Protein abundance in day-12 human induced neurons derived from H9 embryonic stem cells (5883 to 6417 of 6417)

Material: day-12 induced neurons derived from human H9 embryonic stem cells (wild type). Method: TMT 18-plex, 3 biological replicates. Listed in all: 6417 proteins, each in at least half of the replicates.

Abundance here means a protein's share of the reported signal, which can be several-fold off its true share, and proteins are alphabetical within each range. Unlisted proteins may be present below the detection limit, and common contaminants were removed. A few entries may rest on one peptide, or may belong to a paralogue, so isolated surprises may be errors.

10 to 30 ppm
ABCC9; BCAM; C1orf21; CCDC85C; CELF5; CEP350; CPNE2; DDX28; DDX59; DENND4C; DERL1; FAAP100; FAM241B; FHL3; FSAF1; GIGYF1.
HIRIP3; HOMEZ; IFT25; JARID2; LPCAT4; METTL5; MIF4GD; MTHFSD; NOA1; NOPCHAP1; NPRL2; NQO2; PALMD; PEAK1; PLA2G6; PNMA2.
PRKG2; RBPMS; RECQL5; RUNDC1; SCO1; SEMA4G; SERINC1; SLC25A51; SMURF2; SOD1; SZRD1; TBC1D7; TDP1; TOPORS; ZNF852.

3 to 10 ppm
ABTB2; ACAD10; ACSF3; ADAMTS7; ADCY9; ADPRHL1; ADSS1; AKAP10; AKAP11; AKT1S1; AMDHD2.
AMT; ANK1; ANKRD13D; ANXA6; AP1G2; ARHGEF17; ARMC5; ARMC7; ARSF; ASXL2; ATF7.
ATG101; ATP2B2; ATP2B3; ATP6V1G2; ATR; ATXN3; AURKA; AUTS2; AZI2; BARD1; BCHE.
BCL9L; BCORL1; BLOC1S3; BOD1; BRCA1; BUB1B; C1orf43; C2orf42; C6orf47; CAB39L; CALCOCO2.
CAMKK1; CCDC136; CCDC175; CCDC59; CCND2; CCNDBP1; CD200; CDC7; CDCA7L; CDK19; CDK5RAP2.
CDKN2AIPNL; CELF3; CENPN; CEP120; CEP290; CEP44; CEP83; CERS1; CFAP298; CHAF1B; CHML.
CHPF2; CHSY1; CIAO2A; CLIP3; CNST; CNTNAP1; COL4A2; COL6A3; COMMD8; COMMD9; COX6C.
CREG1; CRLF3; CRY2; CRYM; CTC1; CUTA; CUTC; CXXC1; CYGB; DACT3; DCAF10.
DGAT1; DGKE; DGKQ; DHRS13; DHX33; DHX34; DISC1; DMWD; DNAJB14; DNAJC24; DNAJC25.
DPP8; DPPA4; DTNA; DTX3; DYSF; EFCAB2; EID1; EML2; EOGT; ERCC1; ERGIC3.
ESCO2; ESRRB; F2R; FAM120C; FAM13A; FAM20B; FAM210B; FAM234B; FAM65B; FANCL; FBRSL1.
FBXL15; FBXL4; FBXO3; FBXW8; FHDC1; FKRP; FLT1; FOXP4; FRAS1; FRMPD3; FRY.
FXN; GALNT11; GATAD1; GEMIN8; GFER; GINS2; GNPNAT1; GNPTAB; GOLGA7; GORAB; GOSR2.
GPAM; GRIA2; GSE1; GTPBP3; GTSE1; GUCY1B1; GXYLT2; HAUS7; HCCS; HEG1; HELZ2.
HIVEP2; HMMR; HOMER2; IDUA; IFNGR1; IFT46; IFT70B; ILKAP; INF2; ING2; ING4.
INKA2; INSR; IPO13; IRF2BP1; IRF2BPL; ISL1; ITPR1; JADE1; JMJD7; JPH3; KATNA1.
KBTBD11; KBTBD7; KCNN3; KCTD3; KCTD5; KDM2A; KHDC4; KIAA0513; KIAA2013; KIF23; KIF26A.
KLHL22; KMT2C; LACTB2; LARP6; LDLR; LGALS3; LGALS8; LIG1; LMBRD2; LMF1; LOXL3.
LRFN3; LRRC1; LRRC7; LSM1; LTBP1; LYRM7; MAGED4; MAGT1; MAN2C1; MAP2K5; MAP3K1.
MARCHF6; MBLAC2; MBTD1; MCF2L; MCRS1; MED19; MED26; MED9; MEMO1; METTL1; METTL15.
METTL6; MGAT5; MGRN1; MITD1; MKNK1; MKRN2; MLLT10; MLLT3; MLX; MRI1; MRPL52.
MRPL53; MRPS11; MRPS14; MRPS26; MSANTD4; MSL3; MT-ND4; MTFP1; MTHFR; MTMR14; MTSS1.
MYBL2; MYL4; MYLK; NCKAP5L; NCOA3; NCOA7; NDFIP1; NDOR1; NFATC3; NLGN3; NLRX1.
NOL7; NPHP3; NPM3; NPTXR; NSRP1; NTRK3; NUDT19; NUP37; OBSL1; OPLAH; OSTM1.
OVCA2; PAAF1; PACC1; PALD1; PAN3; PANK2; PARP16; PASK; PCDHB9; PCDHGB7; PCID2.
PCIF1; PCSK1; PDE4B; PDK2; PDSS2; PFKFB2; PHACTR3; PHKA1; PHYKPL; PICK1; PIP5K1A.
PITPNC1; PKP4; PLCH2; PLEKHG3; POLE4; POLR1D; PPFIA4; PPIH; PPP1R11; PPP2R2D; PPP2R3B.
PRC1; PRDM10; PRKAG2; PRKCA; PRKRIP1; PRNP; PROS1; PRRT1; PWWP2B; PXMP2; PYCR1.
QPCTL; RAB11FIP2; RAB11FIP5; RAC3; RAD51C; RANBP17; RBCK1; RBM23; RBM7; RCCD1; RELA.
RESF1; RIMS2; RLIM; RMI1; RNF138; RPL27A; RPUSD4; RRAGD; RTN4IP1; RUNX1T1; RUSC2.
RYBP; SALL2; SATB1; SCARF2; SEC14L1; SECISBP2; SEMA6B; SENP7; SHANK3; SHC1; SHROOM3.
SIK2; SIMC1; SLC12A6; SLC12A9; SLC20A1; SLC25A33; SLC38A2; SLC6A8; SLC9A9; SLF2; SLX4.
SNRPGP15; SPATA33; SPATC1L; SPC25; SPRYD4; SPSB4; SRL; SSBP2; SSNA1; ST3GAL2; ST3GAL3.
STEEP1; STX10; STX17; STXBP5L; SUFU; SYN3; SYNGR3; SYT2; SYT4; SZT2; TAB3.
TADA1; TAF1A; TAF2; TDP2; TEAD2; TENM2; THTPA; TMCO1; TMEM101; TMEM11; TMEM126B.
TMEM128; TMEM132C; TMEM143; TMEM167A; TMEM169; TMEM177; TMEM9; TMSB15A; TOP3A; TRAPPC13; TRIM4.
TRIP13; TRNAU1AP; TSPAN14; TSPYL4; TTBK2; TTC14; TTC8; TTLL7; TXNDC17; UBE3D; UCK2.
UEVLD; UGGT2; USF1; USP12; USP28; USP3; USP35; VANGL1; VLDLR; VMA22; VTI1B.
WDR25; WDR77; YAP1; ZBTB34; ZER1; ZFC3H1; ZFHX4; ZFPL1; ZFYVE19; ZFYVE21; ZHX3.
ZMAT4; ZNF185; ZNF282; ZNF286B; ZNF35; ZNF444; ZNF697; ZNF777; ZNFX1; ZWINT.

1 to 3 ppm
ABHD5; ACD; AGAP2; ARNT2; ASTE1; B4GAT1; BACE1; BTBD10; BTRC; CCT6B; CDKL5; CIC; CLSTN3; CLVS2; CRADD; CUEDC2; DCAF15; DSCC1; EHHADH; ELP6; EMC6; EPS8; FBH1; FCSK; GRAMD1A; HACL1; HAUS8; INO80.
ITSN2; NTHL1; PIBF1; PPTC7; RASAL1; RPAP2; SCAMP4; SCN3A; SEMA5B; SESN1; SH2D3C; SIPA1L1; SLC35E2B; SLC41A3; SP4; STOML1; TGM2; TWNK; WWC3; ZNRF2; ZSCAN21.